**RELA proto-oncogene, NF-kB subunit (RELA), Chlorocebus sabaeus**

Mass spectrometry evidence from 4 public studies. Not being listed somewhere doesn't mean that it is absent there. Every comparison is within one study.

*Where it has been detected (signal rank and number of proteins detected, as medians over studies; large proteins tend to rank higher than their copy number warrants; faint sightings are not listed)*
• COS-7 cells | rank 2800 of 7900 (1 study)
• Vero E6 cells (Chlorocebus sabaeus with Severe acute respiratory syndrome coronavirus 2) | rank 2400 of 5300 (2 studies, 2300 to 2500)
• Vero E6 cells | rank 2500 of 5100 (2 studies, 2300 to 2700)